## Proteome of human NCI-H660 neuroendocrine prostate cancer cells after 48 h of compound T versus DMSO (rows 1–238 of 476)

NCI-H660 is a neuroendocrine prostate cancer line that lacks androgen receptor signalling, and it belongs to the lineage-plasticity subtype that expresses the pioneer transcription factor FOXA2. The study tests pharmacological disruption of the FOXA1 and FOXA2 pioneer factors, which open chromatin for lineage-specific transcription factors. Here cells were exposed for 48 h to a compound identified only as T, or to the DMSO vehicle, and whole-cell proteomes were compared.

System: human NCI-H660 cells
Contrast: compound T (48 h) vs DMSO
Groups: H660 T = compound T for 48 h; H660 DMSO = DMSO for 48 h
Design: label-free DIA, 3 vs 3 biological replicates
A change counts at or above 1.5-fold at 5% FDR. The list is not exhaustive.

Of 9232 proteins compared, 59 were higher and 417 lower in “H660 T” than in “H660 DMSO”.

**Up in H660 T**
ZNF322 (Zinc finger protein 322)  5.9×, 2/2 agree
NEIL3 (Endonuclease 8-like 3)  3.5×, 2/2 agree
PTMA (Prothymosin alpha)  2.4×, 3/3 agree
CD47 (Leukocyte surface antigen CD47)  2.3×, 3/3 agree
SGF29 (SAGA-associated factor 29)  2.2×, 3/3 agree
TAF15 (TATA-binding protein-associated factor 2N)  2.2×, 3/3 agree
FAM171B (Protein FAM171B)  2.2×, 3/3 agree
BHLHA15 (Class A basic helix-loop-helix protein 15)  2.1×, 3/3 agree
ETS1 (Protein C-ets-1)  2.1×, 3/3 agree
PPP1R15A (Protein phosphatase 1 regulatory subunit 15A)  2.1×, 3/3 agree
SLC31A1 (High affinity copper uptake protein 1)  2×, 3/3 agree
PLP2 (Proteolipid protein 2)  2×, 3/3 agree
ANXA1 (Annexin A1)  1.9×, 3/3 agree
TMED2 (Transmembrane emp24 domain-containing protein 2)  1.9×, 3/3 agree
PLIN2 (Perilipin-2)  1.9×, 3/3 agree
HGFAC (Hepatocyte growth factor activator serine protease)  1.9×, 3/3 agree
SH3BGR (SH3 domain-binding glutamic acid-rich protein)  1.8×, 3/3 agree
PLSCR1 (Phospholipid scramblase 1)  1.8×, 3/3 agree
NUDT4 (Diphosphoinositol polyphosphate phosphohydrolase 2)  1.8×, 3/3 agree
SGMS1 (Phosphatidylcholine:ceramide cholinephosphotransferase 1)  1.8×, 3/3 agree
JUN (Transcription factor Jun)  1.7×, 3/3 agree
RHBDF2 (Inactive rhomboid protein 2)  1.7×, 2/2 agree
PRELID3A (PRELI domain containing protein 3A)  1.7×, 3/3 agree
STMN2 (Stathmin-2)  1.7×, 2/2 agree
MARCKSL1 (MARCKS-related protein)  1.7×, 3/3 agree
TPD52L1 (Tumor protein D53)  1.7×, 3/3 agree
AKNA (Microtubule organization protein AKNA)  1.7×, 3/3 agree
LARP6 (La-related protein 6)  1.7×, 3/3 agree
RND3 (Rho-related GTP-binding protein RhoE)  1.7×, 3/3 agree
YIPF2 (Protein YIPF2)  1.7×, 3/3 agree
R3HDM4 (R3H domain-containing protein 4)  1.6×, 3/3 agree
PFDN4 (Prefoldin subunit 4)  1.6×, 3/3 agree
HBP1 (HMG box-containing protein 1)  1.6×, 3/3 agree
IKBIP (Inhibitor of nuclear factor kappa-B kinase-interacting protein)  1.6×, 3/3 agree
LAMP2 (Lysosome-associated membrane glycoprotein 2)  1.6×, 3/3 agree
ERN1 (Serine/threonine-protein kinase/endoribonuclease IRE1)  1.6×, 3/3 agree
MIER3 (Mesoderm induction early response protein 3)  1.6×, 3/3 agree
MAGT1 (Dolichyl-diphosphooligosaccharide--protein glycosyltransferase subunit MAGT1)  1.6×, 3/3 agree
PHLDB2 (Pleckstrin homology-like domain family B member 2)  1.6×, 3/3 agree
SELENOS (Selenoprotein S)  1.6×, 3/3 agree
CREBRF (CREB3 regulatory factor)  1.6×, 3/3 agree
IFRD1 (Interferon-related developmental regulator 1)  1.6×, 3/3 agree
TNFRSF10B (Tumor necrosis factor receptor superfamily member 10B)  1.6×, 3/3 agree
SLC66A3 (Solute carrier family 66 member 3)  1.6×, 3/3 agree
NEDD4 (E3 ubiquitin-protein ligase NEDD4)  1.6×, 3/3 agree
LUM (Lumican)  1.6×, 3/3 agree
MYDGF (Myeloid-derived growth factor)  1.6×, 3/3 agree
GRPEL2 (GrpE protein homolog 2, mitochondrial)  1.5×, 3/3 agree
WDR53 (WD repeat-containing protein 53)  1.5×, 3/3 agree
RGN (Regucalcin)  1.5×, 3/3 agree
ABLIM3 (Actin-binding LIM protein 3)  1.5×, 3/3 agree
ARG2 (Arginase-2, mitochondrial)  1.5×, 3/3 agree
TMEM267 (Transmembrane protein 267)  1.5×, 3/3 agree
AKR1B1 (Aldo-keto reductase family 1 member B1)  1.5×, 3/3 agree
SERPINB8 (Serpin B8)  1.5×, 3/3 agree
CD55 (Complement decay-accelerating factor)  1.5×, 3/3 agree
BSG (Basigin)  1.5×, 3/3 agree
OTUB2 (Ubiquitin thioesterase OTUB2)  1.5×, 2/2 agree
IKZF2 (Zinc finger protein Helios)  1.5×, 2/2 agree

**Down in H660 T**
PCLAF (PCNA-associated factor)  13×, 3/3 agree
ZNF707 (Zinc finger protein 707)  4×, 2/2 agree
CDKN2D (Cyclin-dependent kinase 4 inhibitor D)  3.8×, 3/3 agree
MLLT11 (Protein AF1q)  3.7×, 3/3 agree
KIF19 (Kinesin-like protein KIF19)  3.6×, 3/3 agree
NUSAP1 (Nucleolar and spindle-associated protein 1)  3.6×, 3/3 agree
SSNA1 (Microtubule nucleation factor SSNA1)  3.5×, 3/3 agree
PSRC1 (Proline/serine-rich coiled-coil protein 1)  3.4×, 3/3 agree
CKS1B (Cyclin-dependent kinases regulatory subunit 1)  3.4×, 3/3 agree
ASCL1 (Achaete-scute homolog 1)  3.3×, 3/3 agree
ZBTB7C (Zinc finger and BTB domain-containing protein 7C)  3.2×, 2/2 agree
CRIPT (Cysteine-rich PDZ-binding protein)  3.2×, 3/3 agree
CCDC28B (Coiled-coil domain-containing protein 28B)  3.1×, 2/2 agree
EIF4EBP2 (Eukaryotic translation initiation factor 4E-binding protein 2)  3×, 3/3 agree
KLF13 (Krueppel-like factor 13)  3×, 3/3 agree
PNMA1 (Paraneoplastic antigen Ma1)  2.9×, 2/2 agree
MAFB (Transcription factor MafB)  2.9×, 2/2 agree
TFEB (Transcription factor EB)  2.8×, 3/3 agree
CDCA7 (Cell division cycle-associated protein 7)  2.8×, 3/3 agree
SUMO3 (Small ubiquitin-related modifier 3)  2.8×, 3/3 agree
CCSER2 (Serine-rich coiled-coil domain-containing protein 2)  2.8×, 2/2 agree
UBE2S (Ubiquitin-conjugating enzyme E2 S)  2.7×, 3/3 agree
FAM32A (Protein FAM32A)  2.6×, 3/3 agree
INSM1 (Insulinoma-associated protein 1)  2.6×, 3/3 agree
RBIS (Ribosomal biogenesis factor)  2.6×, 3/3 agree
OLFM1 (Noelin)  2.5×, 3/3 agree
UBE2C (Ubiquitin-conjugating enzyme E2 C)  2.5×, 3/3 agree
CEP70 (Centrosomal protein of 70 kDa)  2.5×, 2/2 agree
DCAF15 (DDB1- and CUL4-associated factor 15)  2.5×, 3/3 agree
HELLS (Lymphoid-specific helicase)  2.4×, 3/3 agree
NRGN (Neurogranin)  2.4×, 3/3 agree
HMGCR (3-hydroxy-3-methylglutaryl-coenzyme A reductase)  2.4×, 3/3 agree
NDST3 (Bifunctional heparan sulfate N-deacetylase/N-sulfotransferase 3)  2.4×, 2/2 agree
ZFAND6 (AN1-type zinc finger protein 6)  2.4×, 3/3 agree
SNRPF (Small nuclear ribonucleoprotein F)  2.4×, 3/3 agree
FADS2 (Acyl-CoA 6-desaturase)  2.4×, 3/3 agree
PPDPF (Pancreatic progenitor cell differentiation and proliferation factor)  2.3×, 3/3 agree
SKP2 (S-phase kinase-associated protein 2)  2.3×, 3/3 agree
RAD51AP1 (RAD51-associated protein 1)  2.3×, 3/3 agree
INPP5E (Phosphatidylinositol polyphosphate 5-phosphatase type IV)  2.3×, 2/2 agree
ZNF468 (Zinc finger protein 468)  2.3×, 2/2 agree
SPATA33 (Spermatogenesis-associated protein 33)  2.2×, 3/3 agree
FOXO6 (Forkhead box protein O6)  2.2×, 3/3 agree
ALX4 (Homeobox protein aristaless-like 4)  2.2×, 3/3 agree
PIMREG (Protein PIMREG)  2.2×, 3/3 agree
ZNF664 (Zinc finger protein 664)  2.2×, 3/3 agree
CDC25B (M-phase inducer phosphatase 2)  2.2×, 3/3 agree
ZNF689 (Zinc finger protein 689)  2.2×, 3/3 agree
GCH1 (GTP cyclohydrolase 1)  2.2×, 3/3 agree
LDAF1 (Lipid droplet assembly factor 1)  2.2×, 2/2 agree
TYMS (Thymidylate synthase)  2.2×, 3/3 agree
LIMD2 (LIM domain-containing protein 2)  2.2×, 3/3 agree
PTMS (Parathymosin)  2.2×, 2/2 agree
KLHDC3 (Kelch domain-containing protein 3)  2.2×, 2/2 agree
GMNN (Geminin)  2.1×, 3/3 agree
PTTG1 (Securin)  2.1×, 3/3 agree
MAP7D1 (MAP7 domain-containing protein 1)  2.1×, 3/3 agree
BTF3 (Transcription factor BTF3)  2.1×, 3/3 agree
ZNF428 (Zinc finger protein 428)  2.1×, 3/3 agree
TGFB2 (Transforming growth factor beta-2 proprotein)  2.1×, 3/3 agree
CCNE2 (G1/S-specific cyclin-E2)  2.1×, 3/3 agree
SAPCD2 (Suppressor APC domain-containing protein 2)  2.1×, 3/3 agree
PRR36 (Proline-rich protein 36)  2.1×, 3/3 agree
CBX2 (Chromobox protein homolog 2)  2.1×, 3/3 agree
ZNF620 (Zinc finger protein 620)  2.1×, 3/3 agree
HIGD1A (HIG1 domain family member 1A, mitochondrial)  2.1×, 2/2 agree
ARHGAP11A (Rho GTPase-activating protein 11A)  2.1×, 3/3 agree
CWC25 (Pre-mRNA-splicing factor CWC25 homolog)  2.1×, 3/3 agree
ZFAND5 (AN1-type zinc finger protein 5)  2.1×, 3/3 agree
PCMTD2 (Protein-L-isoaspartate O-methyltransferase domain-containing protein 2)  2.1×, 3/3 agree
FOXO1 (Forkhead box protein O1)  2.1×, 3/3 agree
CDC14A (Dual specificity protein phosphatase CDC14A)  2.1×, 2/2 agree
NEFL (Neurofilament light polypeptide)  2.1×, 3/3 agree
CASTOR2 (Cytosolic arginine sensor for mTORC1 subunit 2)  2.1×, 3/3 agree
TGFA (Protransforming growth factor alpha)  2×, 3/3 agree
B2M (Beta-2-microglobulin)  2×, 3/3 agree
GFI1 (Zinc finger protein Gfi-1)  2×, 3/3 agree
TSR3 (18S rRNA aminocarboxypropyltransferase)  2×, 3/3 agree
RRAGD (Ras-related GTP-binding protein D)  2×, 3/3 agree
TMEM183A (Transmembrane protein 183A)  2×, 2/2 agree
HMOX1 (Heme oxygenase 1)  2×, 2/2 agree
OVOL2 (Transcription factor Ovo-like 2)  2×, 3/3 agree
GPS2 (G protein pathway suppressor 2)  2×, 3/3 agree
BRF2 (Transcription factor IIIB 50 kDa subunit)  2×, 3/3 agree
SIX3 (Homeobox protein SIX3)  2×, 3/3 agree
ZNF217 (Zinc finger protein 217)  2×, 3/3 agree
GLUL (Glutamine synthetase)  2×, 3/3 agree
FANCE (Fanconi anemia group E protein)  2×, 2/2 agree
AMD1 (S-adenosylmethionine decarboxylase proenzyme)  2×, 2/2 agree
ZNF106 (Zinc finger protein 106)  2×, 2/2 agree
ZNF770 (Zinc finger protein 770)  2×, 3/3 agree
PROSER3 (Proline and serine-rich protein 3)  2×, 3/3 agree
RFX7 (DNA-binding protein RFX7)  2×, 2/2 agree
UBE2T (Ubiquitin-conjugating enzyme E2 T)  2×, 3/3 agree
MKI67 (Proliferation marker protein Ki-67)  2×, 3/3 agree
MEA1 (Male-enhanced antigen 1)  2×, 3/3 agree
TLE5 (TLE family member 5)  1.9×, 3/3 agree
MDK (Midkine)  1.9×, 3/3 agree
NXPH4 (Neurexophilin-4)  1.9×, 3/3 agree
MRFAP1 (MORF4 family-associated protein 1)  1.9×, 3/3 agree
POMP (Proteasome maturation protein)  1.9×, 3/3 agree
JUND (Transcription factor JunD)  1.9×, 3/3 agree
UBN1 (Ubinuclein-1)  1.9×, 3/3 agree
SCNN1A (Epithelial sodium channel subunit alpha)  1.9×, 3/3 agree
SLX9 (Ribosome biogenesis protein SLX9 homolog)  1.9×, 3/3 agree
ANKRD65 (Ankyrin repeat domain-containing protein 65)  1.9×, 2/2 agree
CDC25C (M-phase inducer phosphatase 3)  1.9×, 3/3 agree
HMG20B (SWI/SNF-related matrix-associated actin-dependent regulator of chromatin subfamily E member 1-related)  1.9×, 3/3 agree
CDCA8 (Borealin)  1.9×, 3/3 agree
GPBP1 (Vasculin)  1.9×, 3/3 agree
ZNF496 (Zinc finger protein 496)  1.9×, 2/2 agree
MORF4L1 (Mortality factor 4-like protein 1)  1.9×, 3/3 agree
ZNF385A (Zinc finger protein 385A)  1.9×, 3/3 agree
RIN3 (Ras and Rab interactor 3)  1.9×, 2/2 agree

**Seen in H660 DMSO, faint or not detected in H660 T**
ERCC6L2 (DNA excision repair protein ERCC-6-like 2)  3/3 replicates
GPBP1L1 (Vasculin-like protein 1)  3/3 replicates
CYREN (Cell cycle regulator of non-homologous end joining)  3/3 replicates
FAM89B (Leucine repeat adapter protein 25)  3/3 replicates
ATXN7L2 (Ataxin 7 like 2)  3/3 replicates
ZNF480 (Zinc finger protein 480)  3/3 replicates
RAD51 (DNA repair protein RAD51 homolog 1)  3/3 replicates
C1orf21 (Uncharacterized protein C1orf21)  3/3 replicates
NADK (NAD kinase)  3/3 replicates
CARNMT1 (Carnosine N-methyltransferase)  3/3 replicates
TRIM62 (E3 ubiquitin-protein ligase TRIM62)  3/3 replicates
MLPH (Melanophilin)  3/3 replicates
COPRS (Coordinator of PRMT5 and differentiation stimulator)  3/3 replicates
CIR1 (Corepressor interacting with RBPJ 1)  3/3 replicates
ZNF136 (Zinc finger protein 136)  3/3 replicates
ZNF397 (Zinc finger protein 397)  3/3 replicates
TET3 (Methylcytosine dioxygenase TET3)  3/3 replicates
SEL1L3 (Protein sel-1 homolog 3)  3/3 replicates
CDKN1A (Cyclin-dependent kinase inhibitor 1)  3/3 replicates
APBA3 (Amyloid-beta A4 precursor protein-binding family A member 3)  3/3 replicates
SBNO2 (Protein strawberry notch homolog 2)  3/3 replicates
TTC31 (Tetratricopeptide repeat protein 31)  3/3 replicates
UCP2 (Dicarboxylate carrier SLC25A8)  3/3 replicates
TCF3 (Transcription factor E2-alpha)  3/3 replicates
TBC1D9 (TBC1 domain family member 9)  3/3 replicates
MAPK8IP1 (C-Jun-amino-terminal kinase-interacting protein 1)  3/3 replicates
EURL (Protein EURL homolog)  3/3 replicates
FANCG (Fanconi anemia group G protein)  3/3 replicates
CDC42EP3 (Cdc42 effector protein 3)  3/3 replicates
RTN4R (Reticulon-4 receptor)  3/3 replicates
NEUROG3 (Neurogenin-3)  3/3 replicates
SUSD3 (Sushi domain-containing protein 3)  3/3 replicates
ZMYND19 (Zinc finger MYND domain-containing protein 19)  3/3 replicates
SLC2A4RG (SLC2A4 regulator)  3/3 replicates
MKNK2 (MAP kinase-interacting serine/threonine-protein kinase 2)  3/3 replicates
TM2D3 (TM2 domain-containing protein 3)  3/3 replicates
NME4 (Nucleoside diphosphate kinase, mitochondrial)  3/3 replicates
YAF2 (YY1-associated factor 2)  3/3 replicates
LARGE2 (Xylosyl- and glucuronyltransferase LARGE2)  3/3 replicates
FGFRL1 (Fibroblast growth factor receptor-like 1)  3/3 replicates
CDON (Cell adhesion molecule-related/down-regulated by oncogenes)  3/3 replicates
C1orf216 (UPF0500 protein C1orf216)  3/3 replicates
KCTD2 (BTB/POZ domain-containing protein KCTD2)  3/3 replicates
CCND3 (G1/S-specific cyclin-D3)  3/3 replicates
SETD5 (Histone-lysine N-methyltransferase SETD5)  3/3 replicates
TIGD3 (Tigger transposable element-derived protein 3)  3/3 replicates
ZNF608 (Zinc finger protein 608)  3/3 replicates
CLDN11 (Claudin-11)  3/3 replicates
TRAIP (E3 ubiquitin-protein ligase TRAIP)  3/3 replicates
LOC122539214 (Uncharacterized protein)  3/3 replicates
BAHCC1 (BAH and coiled-coil domain-containing protein 1)  3/3 replicates
RBM41 (RNA-binding protein 41)  3/3 replicates
UHMK1 (Serine/threonine-protein kinase Kist)  3/3 replicates
SNX10 (Sorting nexin-10)  3/3 replicates
ITPRIPL2 (Inositol 1,4,5-trisphosphate receptor-interacting protein-like 2)  3/3 replicates
UMAD1 (UBAP1-MVB12-associated (UMA)-domain containing protein 1)  3/3 replicates
ZNF836 (Zinc finger protein 836)  3/3 replicates
ZNF600 (Zinc finger protein 600)  3/3 replicates
ZNF776 (Zinc finger protein 776)  3/3 replicates
POLQ (DNA polymerase theta)  3/3 replicates
ITGB6 (Integrin beta-6)  3/3 replicates
CRYBA2 (Beta-crystallin A2)  3/3 replicates
ACD (Adrenocortical dysplasia protein homolog)  3/3 replicates
CAMKK1 (Calcium/calmodulin-dependent protein kinase kinase 1)  3/3 replicates
ZMYND10 (Zinc finger MYND domain-containing protein 10)  3/3 replicates

The neuroendocrine lineage transcription factors ASCL1 and INSM1 are lower after treatment, along with proliferation-associated proteins such as PCLAF, CKS1B, NUSAP1 and UBE2C, and RAD51 was not detected in treated cells. Stress-responsive proteins including PPP1R15A, JUN and the unfolded-protein-response sensor ERN1 (IRE1) rise modestly.